**PGM1 (Phosphoglucomutase 1), Equus caballus**

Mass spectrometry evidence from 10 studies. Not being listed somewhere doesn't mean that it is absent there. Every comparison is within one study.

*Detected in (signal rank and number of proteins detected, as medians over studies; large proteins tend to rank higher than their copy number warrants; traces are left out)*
- right ventricle  #82 of 4600 (1 study)
- left ventricle  #94 of 3600 (2 studies, 88 to 100)
- right atrium  #120 of 3900 (2 studies, 96 to 150)
- deep digital flexor tendon  #140 of 3900 (1 study)
- articular cartilage  #130 of 3000 (1 study)
- superficial digital flexor tendon  #160 of 4600 (1 study)
- left atrium  #130 of 3100 (3 studies, 85 to 150)
- myofibroblasts  #140 of 3200 (1 study)
- common digital extensor tendon  #170 of 3800 (1 study)
- uterine fluid  #62 of 360 (1 study)
- yolk sac fluid  #200 of 660 (1 study)
- endometrium  #360 of 2000 (1 study)
- dental pulp  #450 of 880 (1 study)
- seminal plasma  #370 of 550 (1 study)